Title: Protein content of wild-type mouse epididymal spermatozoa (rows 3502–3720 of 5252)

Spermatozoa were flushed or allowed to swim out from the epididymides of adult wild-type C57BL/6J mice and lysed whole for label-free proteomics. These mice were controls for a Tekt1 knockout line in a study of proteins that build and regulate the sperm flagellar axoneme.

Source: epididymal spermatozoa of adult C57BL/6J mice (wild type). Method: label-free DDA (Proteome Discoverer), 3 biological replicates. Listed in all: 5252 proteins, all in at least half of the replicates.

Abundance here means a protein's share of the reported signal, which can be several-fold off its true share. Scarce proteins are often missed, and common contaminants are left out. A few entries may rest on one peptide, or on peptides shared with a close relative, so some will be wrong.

{"Rank": 3502, "Gene": "Uqcc1", "Protein": "Ubiquinol-cytochrome c reductase complex assembly factor 1", "Amount (ppm)": 3.2}
{"Rank": 3503, "Gene": "Fcho2", "Protein": "FCH domain only 2", "Amount (ppm)": 3.2}
{"Rank": 3504, "Gene": "Spata31h1", "Protein": "RIKEN cDNA 4932415D10 gene", "Amount (ppm)": 3.2}
{"Rank": 3505, "Gene": "Magoh", "Protein": "Protein mago nashi homolog", "Amount (ppm)": 3.2}
{"Rank": 3506, "Gene": "Mfn1", "Protein": "Mitofusin-1", "Amount (ppm)": 3.2}
{"Rank": 3507, "Gene": "Lpcat1", "Protein": "Lysophosphatidylcholine acyltransferase 1", "Amount (ppm)": 3.2}
{"Rank": 3508, "Gene": "Rfk", "Protein": "Riboflavin kinase", "Amount (ppm)": 3.2}
{"Rank": 3509, "Gene": "Aff1", "Protein": "AF4/FMR2 family, member 1", "Amount (ppm)": 3.2}
{"Rank": 3510, "Gene": "Fam177a1", "Protein": "Protein FAM177A1", "Amount (ppm)": 3.2}
{"Rank": 3511, "Gene": "Dock7", "Protein": "Dedicator of cytokinesis 7", "Amount (ppm)": 3.1}
{"Rank": 3512, "Gene": "Lrrc74a", "Protein": "Leucine rich repeat containing 74A", "Amount (ppm)": 3.1}
{"Rank": 3513, "Gene": "Mrps16", "Protein": "Small ribosomal subunit protein bS16m", "Amount (ppm)": 3.1}
{"Rank": 3514, "Gene": "Otub2", "Protein": "Ubiquitin thioesterase OTUB2", "Amount (ppm)": 3.1}
{"Rank": 3515, "Gene": "Lsm4", "Protein": "U6 snRNA-associated Sm-like protein LSm4", "Amount (ppm)": 3.1}
{"Rank": 3516, "Gene": "Hmgb3", "Protein": "High mobility group protein B3", "Amount (ppm)": 3.1}
{"Rank": 3517, "Gene": "C8g", "Protein": "Complement component 8, gamma polypeptide", "Amount (ppm)": 3.1}
{"Rank": 3518, "Gene": "Tarbp2", "Protein": "RISC-loading complex subunit TARBP2", "Amount (ppm)": 3.1}
{"Rank": 3519, "Gene": "Tmem95", "Protein": "Sperm-egg fusion protein TMEM95", "Amount (ppm)": 3.1}
{"Rank": 3520, "Gene": "Mrpl12", "Protein": "Large ribosomal subunit protein bL12m", "Amount (ppm)": 3.1}
{"Rank": 3521, "Gene": "Strn", "Protein": "Striatin", "Amount (ppm)": 3.1}
{"Rank": 3522, "Gene": "Pdcd10", "Protein": "Programmed cell death protein 10", "Amount (ppm)": 3.1}
{"Rank": 3523, "Gene": "Psme3", "Protein": "Proteasome activator complex subunit 3", "Amount (ppm)": 3.1}
{"Rank": 3524, "Gene": "Diaph3", "Protein": "Diaphanous related formin 3", "Amount (ppm)": 3.1}
{"Rank": 3525, "Gene": "Akr1c12", "Protein": "Aldo-keto reductase a", "Amount (ppm)": 3.1}
{"Rank": 3526, "Gene": "Pnn", "Protein": "Pinin", "Amount (ppm)": 3.1}
{"Rank": 3527, "Gene": "Hm13", "Protein": "Signal peptide peptidase", "Amount (ppm)": 3.1}
{"Rank": 3528, "Gene": "A930007A09Rik", "Protein": "RIKEN cDNA A930007A09 gene", "Amount (ppm)": 3.1}
{"Rank": 3529, "Gene": "Pgm5", "Protein": "Phosphoglucomutase-like protein 5", "Amount (ppm)": 3.1}
{"Rank": 3530, "Gene": "Slc33a1", "Protein": "Acetyl-coenzyme A transporter 1", "Amount (ppm)": 3.1}
{"Rank": 3531, "Gene": "Mrpl24", "Protein": "Large ribosomal subunit protein uL24m", "Amount (ppm)": 3.1}
{"Rank": 3532, "Gene": "Bcl2l15", "Protein": "Bcl-2-like protein 15", "Amount (ppm)": 3.1}
{"Rank": 3533, "Gene": "Ythdc1", "Protein": "YTH domain-containing protein 1", "Amount (ppm)": 3.1}
{"Rank": 3534, "Gene": "Thg1l", "Protein": "Probable tRNA(His) guanylyltransferase", "Amount (ppm)": 3.1}
{"Rank": 3535, "Gene": "Rraga", "Protein": "Ras-related GTP-binding protein A", "Amount (ppm)": 3}
{"Rank": 3536, "Gene": "Entpd1", "Protein": "Ectonucleoside triphosphate diphosphohydrolase 1", "Amount (ppm)": 3}
{"Rank": 3537, "Gene": "Asap2", "Protein": "Arf-GAP with SH3 domain, ANK repeat and PH domain-containing protein 2", "Amount (ppm)": 3}
{"Rank": 3538, "Gene": "Pbxip1", "Protein": "Pre-B-cell leukemia transcription factor-interacting protein 1", "Amount (ppm)": 3}
{"Rank": 3539, "Gene": "Carmil1", "Protein": "Capping protein regulator and myosin 1 linker 1", "Amount (ppm)": 3}
{"Rank": 3540, "Gene": "Ap1m2", "Protein": "Adaptor protein complex AP-1, mu 2 subunit", "Amount (ppm)": 3}
{"Rank": 3541, "Gene": "Phf10", "Protein": "PHD finger protein 10", "Amount (ppm)": 3}
{"Rank": 3542, "Gene": "Agfg1", "Protein": "ArfGAP with FG repeats 1", "Amount (ppm)": 3}
{"Rank": 3543, "Gene": "Fscn3", "Protein": "Fascin-3", "Amount (ppm)": 3}
{"Rank": 3544, "Gene": "Tst", "Protein": "Thiosulfate sulfurtransferase", "Amount (ppm)": 3}
{"Rank": 3545, "Gene": "Anpep", "Protein": "Aminopeptidase N", "Amount (ppm)": 3}
{"Rank": 3546, "Gene": "Dlec1", "Protein": "Deleted in lung and esophageal cancer 1", "Amount (ppm)": 3}
{"Rank": 3547, "Gene": "Ppp1r13b", "Protein": "Protein phosphatase 1, regulatory subunit 13B", "Amount (ppm)": 3}
{"Rank": 3548, "Gene": "Dnajc15", "Protein": "DnaJ homolog subfamily C member 15", "Amount (ppm)": 3}
{"Rank": 3549, "Gene": "Tmem185a", "Protein": "Transmembrane protein 185A", "Amount (ppm)": 3}
{"Rank": 3550, "Gene": "Trim42", "Protein": "Tripartite motif-containing protein 42", "Amount (ppm)": 3}
{"Rank": 3551, "Gene": "Mex3d", "Protein": "Mex3 RNA binding family member D", "Amount (ppm)": 3}
{"Rank": 3552, "Gene": "Actl9", "Protein": "Actin-like protein 9", "Amount (ppm)": 3}
{"Rank": 3553, "Gene": "Spon1", "Protein": "Spondin-1", "Amount (ppm)": 3}
{"Rank": 3554, "Gene": "Tcea1", "Protein": "Transcription elongation factor", "Amount (ppm)": 3}
{"Rank": 3555, "Gene": "Ccar2", "Protein": "Cell cycle and apoptosis regulator protein 2", "Amount (ppm)": 3}
{"Rank": 3556, "Gene": "Serpinf2", "Protein": "Alpha-2-antiplasmin", "Amount (ppm)": 3}
{"Rank": 3557, "Gene": "Gadd45gip1", "Protein": "Large ribosomal subunit protein mL64", "Amount (ppm)": 3}
{"Rank": 3558, "Gene": "Snrpf", "Protein": "Small nuclear ribonucleoprotein F", "Amount (ppm)": 3}
{"Rank": 3559, "Gene": "Mrpl19", "Protein": "Large ribosomal subunit protein bL19m", "Amount (ppm)": 3}
{"Rank": 3560, "Gene": "Iqcf5", "Protein": "IQ domain-containing protein F5", "Amount (ppm)": 3}
{"Rank": 3561, "Gene": "Rnps1", "Protein": "RNA-binding protein with serine-rich domain 1", "Amount (ppm)": 3}
{"Rank": 3562, "Gene": "Ten1", "Protein": "CST complex subunit TEN1", "Amount (ppm)": 3}
{"Rank": 3563, "Gene": "Lsm8", "Protein": "U6 snRNA-associated Sm-like protein LSm8", "Amount (ppm)": 3}
{"Rank": 3564, "Gene": "Use1", "Protein": "Vesicle transport protein USE1", "Amount (ppm)": 2.9}
{"Rank": 3565, "Gene": "Gemin4", "Protein": "Gem (Nuclear organelle) associated protein 4", "Amount (ppm)": 2.9}
{"Rank": 3566, "Gene": "Vps33b", "Protein": "Vacuolar protein sorting-associated protein 33B", "Amount (ppm)": 2.9}
{"Rank": 3567, "Gene": "Pacsin3", "Protein": "Protein kinase C and casein kinase II substrate protein 3", "Amount (ppm)": 2.9}
{"Rank": 3568, "Gene": "Yod1", "Protein": "Ubiquitin thioesterase OTU1", "Amount (ppm)": 2.9}
{"Rank": 3569, "Gene": "Tmem19", "Protein": "Transmembrane protein 19", "Amount (ppm)": 2.9}
{"Rank": 3570, "Gene": "Ighg1", "Protein": "Ig gamma-1 chain C region, membrane-bound form", "Amount (ppm)": 2.9}
{"Rank": 3571, "Gene": "Cbx5", "Protein": "Chromobox protein homolog 5", "Amount (ppm)": 2.9}
{"Rank": 3572, "Gene": "Alpg", "Protein": "Alkaline phosphatase, germ cell type", "Amount (ppm)": 2.9}
{"Rank": 3573, "Gene": "Gng5", "Protein": "Guanine nucleotide-binding protein G(I)/G(S)/G(O) subunit gamma-5", "Amount (ppm)": 2.9}
{"Rank": 3574, "Gene": "Fads6", "Protein": "Fatty acid desaturase 6", "Amount (ppm)": 2.9}
{"Rank": 3575, "Gene": "Coro7", "Protein": "Coronin-7", "Amount (ppm)": 2.9}
{"Rank": 3576, "Gene": "Alox5ap", "Protein": "Arachidonate 5-lipoxygenase-activating protein", "Amount (ppm)": 2.9}
{"Rank": 3577, "Gene": "Ipo7", "Protein": "Importin-7", "Amount (ppm)": 2.9}
{"Rank": 3578, "Gene": "Abhd13", "Protein": "Protein ABHD13", "Amount (ppm)": 2.9}
{"Rank": 3579, "Gene": "Map7", "Protein": "Microtubule-associated protein 7", "Amount (ppm)": 2.9}
{"Rank": 3580, "Gene": "Trappc9", "Protein": "Trafficking protein particle complex subunit 9", "Amount (ppm)": 2.9}
{"Rank": 3581, "Gene": "Mrpl28", "Protein": "Large ribosomal subunit protein bL28m", "Amount (ppm)": 2.9}
{"Rank": 3582, "Gene": "Tmem175", "Protein": "Endosomal/lysosomal proton channel TMEM175", "Amount (ppm)": 2.9}
{"Rank": 3583, "Gene": "Tex36", "Protein": "Testis expressed 36", "Amount (ppm)": 2.9}
{"Rank": 3584, "Gene": "Lrrn4", "Protein": "Leucine-rich repeat neuronal protein 4", "Amount (ppm)": 2.9}
{"Rank": 3585, "Gene": "Phyhipl", "Protein": "Phytanoyl-CoA hydroxylase interacting protein-like", "Amount (ppm)": 2.9}
{"Rank": 3586, "Gene": "Bin1", "Protein": "Bridging integrator 1", "Amount (ppm)": 2.9}
{"Rank": 3587, "Gene": "Tbrg4", "Protein": "FAST kinase domain-containing protein 4", "Amount (ppm)": 2.8}
{"Rank": 3588, "Gene": "Prpf40a", "Protein": "Pre-mRNA processing factor 40A", "Amount (ppm)": 2.8}
{"Rank": 3589, "Gene": "Ogn", "Protein": "Mimecan", "Amount (ppm)": 2.8}
{"Rank": 3590, "Gene": "Nol10", "Protein": "Nucleolar protein 10", "Amount (ppm)": 2.8}
{"Rank": 3591, "Gene": "Gtpbp2", "Protein": "GTP-binding protein 2", "Amount (ppm)": 2.8}
{"Rank": 3592, "Gene": "Fmr1nb", "Protein": "Fmr1 neighbor", "Amount (ppm)": 2.8}
{"Rank": 3593, "Gene": "Galnt10", "Protein": "Polypeptide N-acetylgalactosaminyltransferase 10", "Amount (ppm)": 2.8}
{"Rank": 3594, "Gene": "Drg1", "Protein": "Developmentally-regulated GTP-binding protein 1", "Amount (ppm)": 2.8}
{"Rank": 3595, "Gene": "AU040320", "Protein": "Expressed sequence AU040320", "Amount (ppm)": 2.8}
{"Rank": 3596, "Gene": "Hnmt", "Protein": "Histamine N-methyltransferase", "Amount (ppm)": 2.8}
{"Rank": 3597, "Gene": "Lamtor3", "Protein": "Ragulator complex protein LAMTOR3", "Amount (ppm)": 2.8}
{"Rank": 3598, "Gene": "Ly6g6c", "Protein": "Lymphocyte antigen 6 complex locus protein G6c", "Amount (ppm)": 2.8}
{"Rank": 3599, "Gene": "Anxa9", "Protein": "Annexin A9", "Amount (ppm)": 2.8}
{"Rank": 3600, "Gene": "Crk", "Protein": "Adapter molecule crk", "Amount (ppm)": 2.8}
{"Rank": 3601, "Gene": "Pin4", "Protein": "Peptidyl-prolyl cis-trans isomerase NIMA-interacting 4", "Amount (ppm)": 2.8}
{"Rank": 3602, "Gene": "Sec11c", "Protein": "Signal peptidase complex catalytic subunit SEC11", "Amount (ppm)": 2.8}
{"Rank": 3603, "Gene": "Ube2j1", "Protein": "Ubiquitin-conjugating enzyme E2J 1", "Amount (ppm)": 2.8}
{"Rank": 3604, "Gene": "Otud6b", "Protein": "Deubiquitinase OTUD6B", "Amount (ppm)": 2.8}
{"Rank": 3605, "Gene": "Git1", "Protein": "ARF GTPase-activating protein GIT1", "Amount (ppm)": 2.8}
{"Rank": 3606, "Gene": "Trappc12", "Protein": "Trafficking protein particle complex subunit 12", "Amount (ppm)": 2.8}
{"Rank": 3607, "Gene": "Usp2", "Protein": "Ubiquitin carboxyl-terminal hydrolase 2", "Amount (ppm)": 2.8}
{"Rank": 3608, "Gene": "Csnk1g1", "Protein": "non-specific serine/threonine protein kinase", "Amount (ppm)": 2.8}
{"Rank": 3609, "Gene": "Mgat2", "Protein": "Alpha-1,6-mannosyl-glycoprotein 2-beta-N-acetylglucosaminyltransferase", "Amount (ppm)": 2.8}
{"Rank": 3610, "Gene": "Rusf1", "Protein": "RUS family member 1", "Amount (ppm)": 2.8}
{"Rank": 3611, "Gene": "Slc2a8", "Protein": "Solute carrier family 2, facilitated glucose transporter member 8", "Amount (ppm)": 2.8}
{"Rank": 3612, "Gene": "Sun1", "Protein": "SUN domain-containing protein 1", "Amount (ppm)": 2.8}
{"Rank": 3613, "Gene": "Mms19", "Protein": "MMS19 nucleotide excision repair protein homolog", "Amount (ppm)": 2.8}
{"Rank": 3614, "Gene": "Azgp1", "Protein": "Zinc-alpha-2-glycoprotein", "Amount (ppm)": 2.7}
{"Rank": 3615, "Gene": "Acy3", "Protein": "N-acyl-aromatic-L-amino acid amidohydrolase (carboxylate-forming)", "Amount (ppm)": 2.7}
{"Rank": 3616, "Gene": "Slc25a51", "Protein": "Mitochondrial nicotinamide adenine dinucleotide transporter SLC25A51", "Amount (ppm)": 2.7}
{"Rank": 3617, "Gene": "Phyhip", "Protein": "Phytanoyl-CoA hydroxylase-interacting protein", "Amount (ppm)": 2.7}
{"Rank": 3618, "Gene": "Ndrg3", "Protein": "Protein NDRG3", "Amount (ppm)": 2.7}
{"Rank": 3619, "Gene": "Psmg1", "Protein": "Proteasome assembly chaperone 1", "Amount (ppm)": 2.7}
{"Rank": 3620, "Gene": "Golga4", "Protein": "Golgin subfamily A member 4", "Amount (ppm)": 2.7}
{"Rank": 3621, "Gene": "Fam3a", "Protein": "FAM3 metabolism regulating signaling molecule A", "Amount (ppm)": 2.7}
{"Rank": 3622, "Gene": "Mrpl48", "Protein": "Mitochondrial ribosomal protein L48", "Amount (ppm)": 2.7}
{"Rank": 3623, "Gene": "Nmral1", "Protein": "NmrA-like family domain-containing protein 1", "Amount (ppm)": 2.7}
{"Rank": 3624, "Gene": "Dpep1", "Protein": "Dipeptidase 1", "Amount (ppm)": 2.7}
{"Rank": 3625, "Gene": "Cyp7b1", "Protein": "Cytochrome P450 7B1", "Amount (ppm)": 2.7}
{"Rank": 3626, "Gene": "Cers2", "Protein": "Ceramide synthase 2", "Amount (ppm)": 2.7}
{"Rank": 3627, "Gene": "Lemd2", "Protein": "LEM domain-containing protein 2", "Amount (ppm)": 2.7}
{"Rank": 3628, "Gene": "Mmaa", "Protein": "Methylmalonic aciduria type A homolog, mitochondrial", "Amount (ppm)": 2.7}
{"Rank": 3629, "Gene": "Hddc2", "Protein": "5'-deoxynucleotidase HDDC2", "Amount (ppm)": 2.7}
{"Rank": 3630, "Gene": "Osbpl8", "Protein": "Oxysterol-binding protein-related protein 8", "Amount (ppm)": 2.7}
{"Rank": 3631, "Gene": "Smpd2", "Protein": "Sphingomyelin phosphodiesterase 2", "Amount (ppm)": 2.7}
{"Rank": 3632, "Gene": "Prkcb", "Protein": "Protein kinase C beta type", "Amount (ppm)": 2.7}
{"Rank": 3633, "Gene": "Pigg", "Protein": "GPI ethanolamine phosphate transferase 2", "Amount (ppm)": 2.7}
{"Rank": 3634, "Gene": "Fabp3", "Protein": "Fatty acid-binding protein, heart", "Amount (ppm)": 2.7}
{"Rank": 3635, "Gene": "Denr", "Protein": "Density-regulated protein", "Amount (ppm)": 2.7}
{"Rank": 3636, "Gene": "Septin10", "Protein": "Septin-10", "Amount (ppm)": 2.7}
{"Rank": 3637, "Gene": "Vps45", "Protein": "Vacuolar protein sorting-associated protein 45", "Amount (ppm)": 2.7}
{"Rank": 3638, "Gene": "Syvn1", "Protein": "RING-type E3 ubiquitin transferase", "Amount (ppm)": 2.7}
{"Rank": 3639, "Gene": "Ube2d3", "Protein": "Ubiquitin-conjugating enzyme E2 D3", "Amount (ppm)": 2.7}
{"Rank": 3640, "Gene": "Sf1", "Protein": "Splicing factor 1", "Amount (ppm)": 2.7}
{"Rank": 3641, "Gene": "Rab21", "Protein": "Ras-related protein Rab-21", "Amount (ppm)": 2.7}
{"Rank": 3642, "Gene": "Galk1", "Protein": "Galactokinase", "Amount (ppm)": 2.7}
{"Rank": 3643, "Gene": "Eif4h", "Protein": "Eukaryotic translation initiation factor 4H", "Amount (ppm)": 2.7}
{"Rank": 3644, "Gene": "Speer4c2", "Protein": "RIKEN cDNA 4930572O03 gene", "Amount (ppm)": 2.7}
{"Rank": 3645, "Gene": "Slc52a3", "Protein": "Solute carrier family 52, riboflavin transporter, member 3", "Amount (ppm)": 2.7}
{"Rank": 3646, "Gene": "4933416I08Rik", "Protein": "RIKEN cDNA 4933416I08 gene", "Amount (ppm)": 2.7}
{"Rank": 3647, "Gene": "Mbl2", "Protein": "Mannose-binding protein C", "Amount (ppm)": 2.7}
{"Rank": 3648, "Gene": "Snw1", "Protein": "SNW domain-containing protein 1", "Amount (ppm)": 2.7}
{"Rank": 3649, "Gene": "Usp25", "Protein": "ubiquitinyl hydrolase 1", "Amount (ppm)": 2.7}
{"Rank": 3650, "Gene": "Rpl22l1", "Protein": "Ribosomal protein eL22-like 1", "Amount (ppm)": 2.7}
{"Rank": 3651, "Gene": "Ube2o", "Protein": "(E3-independent) E2 ubiquitin-conjugating enzyme UBE2O", "Amount (ppm)": 2.7}
{"Rank": 3652, "Gene": "Eif2b4", "Protein": "Translation initiation factor eIF2B subunit delta", "Amount (ppm)": 2.7}
{"Rank": 3653, "Gene": "BB014433", "Protein": "Expressed sequence BB014433", "Amount (ppm)": 2.7}
{"Rank": 3654, "Gene": "Sash1", "Protein": "SAM and SH3 domain containing 1", "Amount (ppm)": 2.7}
{"Rank": 3655, "Gene": "Mturn", "Protein": "Maturin", "Amount (ppm)": 2.7}
{"Rank": 3656, "Gene": "Myrfl", "Protein": "Myelin regulatory factor-like protein", "Amount (ppm)": 2.7}
{"Rank": 3657, "Gene": "Cyba", "Protein": "Cytochrome b-245 light chain", "Amount (ppm)": 2.6}
{"Rank": 3658, "Gene": "Atg7", "Protein": "Ubiquitin-like modifier-activating enzyme ATG7", "Amount (ppm)": 2.6}
{"Rank": 3659, "Gene": "Itm2c", "Protein": "Integral membrane protein 2C", "Amount (ppm)": 2.6}
{"Rank": 3660, "Gene": "Vps36", "Protein": "Vacuolar protein-sorting-associated protein 36", "Amount (ppm)": 2.6}
{"Rank": 3661, "Gene": "Ccdc83", "Protein": "Coiled-coil domain containing 83", "Amount (ppm)": 2.6}
{"Rank": 3662, "Gene": "Jtb", "Protein": "Protein JTB", "Amount (ppm)": 2.6}
{"Rank": 3663, "Gene": "Apoc3", "Protein": "Apolipoprotein C-III", "Amount (ppm)": 2.6}
{"Rank": 3664, "Gene": "Defb35", "Protein": "Beta-defensin 35", "Amount (ppm)": 2.6}
{"Rank": 3665, "Gene": "Atp6v1g3", "Protein": "V-type proton ATPase subunit G 3", "Amount (ppm)": 2.6}
{"Rank": 3666, "Gene": "Armh3", "Protein": "Armadillo-like helical domain-containing protein 3", "Amount (ppm)": 2.6}
{"Rank": 3667, "Gene": "Lrg1", "Protein": "Leucine-rich HEV glycoprotein", "Amount (ppm)": 2.6}
{"Rank": 3668, "Gene": "Gpcpd1", "Protein": "Glycerophosphocholine phosphodiesterase GPCPD1", "Amount (ppm)": 2.6}
{"Rank": 3669, "Gene": "Eif2b5", "Protein": "Translation initiation factor eIF2B subunit epsilon", "Amount (ppm)": 2.6}
{"Rank": 3670, "Gene": "Csk", "Protein": "Tyrosine-protein kinase CSK", "Amount (ppm)": 2.6}
{"Rank": 3671, "Gene": "Mrpl2", "Protein": "Mitochondrial ribosomal protein L2", "Amount (ppm)": 2.6}
{"Rank": 3672, "Gene": "Macroh2a2", "Protein": "Core histone macro-H2A.2", "Amount (ppm)": 2.6}
{"Rank": 3673, "Gene": "Usp30", "Protein": "Ubiquitin carboxyl-terminal hydrolase 30", "Amount (ppm)": 2.6}
{"Rank": 3674, "Gene": "U2surp", "Protein": "U2 snRNP-associated SURP motif-containing protein", "Amount (ppm)": 2.6}
{"Rank": 3675, "Gene": "Mal2", "Protein": "Protein MAL2", "Amount (ppm)": 2.6}
{"Rank": 3676, "Gene": "Lsm6", "Protein": "U6 snRNA-associated Sm-like protein LSm6", "Amount (ppm)": 2.6}
{"Rank": 3677, "Gene": "Dhx8", "Protein": "RNA helicase", "Amount (ppm)": 2.6}
{"Rank": 3678, "Gene": "Svil", "Protein": "Supervillin", "Amount (ppm)": 2.6}
{"Rank": 3679, "Gene": "Caprin1", "Protein": "Caprin-1", "Amount (ppm)": 2.6}
{"Rank": 3680, "Gene": "Slc25a29", "Protein": "Mitochondrial basic amino acids transporter", "Amount (ppm)": 2.6}
{"Rank": 3681, "Gene": "Sdsl", "Protein": "Serine dehydratase-like", "Amount (ppm)": 2.6}
{"Rank": 3682, "Gene": "Itga3", "Protein": "Integrin alpha-3", "Amount (ppm)": 2.5}
{"Rank": 3683, "Gene": "Eif1ax", "Protein": "Eukaryotic translation initiation factor 1A, X-chromosomal", "Amount (ppm)": 2.5}
{"Rank": 3684, "Gene": "Tex52", "Protein": "Testis-expressed protein 52", "Amount (ppm)": 2.5}
{"Rank": 3685, "Gene": "Nid1", "Protein": "Nidogen-1", "Amount (ppm)": 2.5}
{"Rank": 3686, "Gene": "Tmem81", "Protein": "Transmembrane protein 81", "Amount (ppm)": 2.5}
{"Rank": 3687, "Gene": "Poglut1", "Protein": "Protein O-glucosyltransferase 1", "Amount (ppm)": 2.5}
{"Rank": 3688, "Gene": "Olfml3", "Protein": "Olfactomedin-like 3", "Amount (ppm)": 2.5}
{"Rank": 3689, "Gene": "Scamp3", "Protein": "Secretory carrier-associated membrane protein 3", "Amount (ppm)": 2.5}
{"Rank": 3690, "Gene": "Ano5", "Protein": "Anoctamin-5", "Amount (ppm)": 2.5}
{"Rank": 3691, "Gene": "Gabarapl2", "Protein": "Gamma-aminobutyric acid receptor-associated protein-like 2", "Amount (ppm)": 2.5}
{"Rank": 3692, "Gene": "Cdiptos", "Protein": "CDIP transferase, opposite strand", "Amount (ppm)": 2.5}
{"Rank": 3693, "Gene": "Gbe1", "Protein": "1,4-alpha-glucan-branching enzyme", "Amount (ppm)": 2.5}
{"Rank": 3694, "Gene": "Fermt3", "Protein": "Fermitin family homolog 3", "Amount (ppm)": 2.5}
{"Rank": 3695, "Gene": "Iap", "Protein": "IgE-binding protein", "Amount (ppm)": 2.5}
{"Rank": 3696, "Gene": "Prss58", "Protein": "Putative inactive serine protease 58", "Amount (ppm)": 2.5}
{"Rank": 3697, "Gene": "Rab3d", "Protein": "Ras-related protein Rab-3D", "Amount (ppm)": 2.5}
{"Rank": 3698, "Gene": "Tmlhe", "Protein": "Trimethyllysine dioxygenase, mitochondrial", "Amount (ppm)": 2.5}
{"Rank": 3699, "Gene": "Srp54c", "Protein": "Signal recognition particle 54 kDa protein", "Amount (ppm)": 2.5}
{"Rank": 3700, "Gene": "Nek11", "Protein": "Serine/threonine-protein kinase Nek11", "Amount (ppm)": 2.5}
{"Rank": 3701, "Gene": "Fam114a1", "Protein": "Protein Noxp20", "Amount (ppm)": 2.5}
{"Rank": 3702, "Gene": "Uba2", "Protein": "SUMO-activating enzyme subunit 2", "Amount (ppm)": 2.5}
{"Rank": 3703, "Gene": "Thoc5", "Protein": "THO complex subunit 5 homolog", "Amount (ppm)": 2.5}
{"Rank": 3704, "Gene": "S100a11", "Protein": "Protein S100-A11", "Amount (ppm)": 2.5}
{"Rank": 3705, "Gene": "Mtx3", "Protein": "Metaxin", "Amount (ppm)": 2.5}
{"Rank": 3706, "Gene": "Itih2", "Protein": "Inter-alpha-trypsin inhibitor heavy chain H2", "Amount (ppm)": 2.5}
{"Rank": 3707, "Gene": "Phkg2", "Protein": "Phosphorylase b kinase gamma catalytic chain, liver/testis isoform", "Amount (ppm)": 2.5}
{"Rank": 3708, "Gene": "Vps25", "Protein": "Vacuolar protein-sorting-associated protein 25", "Amount (ppm)": 2.5}
{"Rank": 3709, "Gene": "Hccs", "Protein": "Holocytochrome c-type synthase", "Amount (ppm)": 2.5}
{"Rank": 3710, "Gene": "Nup43", "Protein": "Nucleoporin Nup43", "Amount (ppm)": 2.5}
{"Rank": 3711, "Gene": "Atp6v1f", "Protein": "V-type proton ATPase subunit F", "Amount (ppm)": 2.5}
{"Rank": 3712, "Gene": "Pdlim5", "Protein": "PDZ and LIM domain protein 5", "Amount (ppm)": 2.5}
{"Rank": 3713, "Gene": "Fam98c", "Protein": "Family with sequence similarity 98, member C", "Amount (ppm)": 2.5}
{"Rank": 3714, "Gene": "Ighg2b", "Protein": "Immunoglobulin heavy constant gamma 2B", "Amount (ppm)": 2.4}
{"Rank": 3715, "Gene": "Golga7", "Protein": "Golgin subfamily A member 7", "Amount (ppm)": 2.4}
{"Rank": 3716, "Gene": "Anp32e", "Protein": "Acidic leucine-rich nuclear phosphoprotein 32 family member", "Amount (ppm)": 2.4}
{"Rank": 3717, "Gene": "Vps52", "Protein": "Vacuolar protein sorting-associated protein 52 homolog", "Amount (ppm)": 2.4}
{"Rank": 3718, "Gene": "Niban2", "Protein": "Protein Niban 2", "Amount (ppm)": 2.4}
{"Rank": 3719, "Gene": "Msln", "Protein": "Mesothelin", "Amount (ppm)": 2.4}
{"Rank": 3720, "Gene": "Lkaaear1", "Protein": "Protein LKAAEAR1", "Amount (ppm)": 2.4}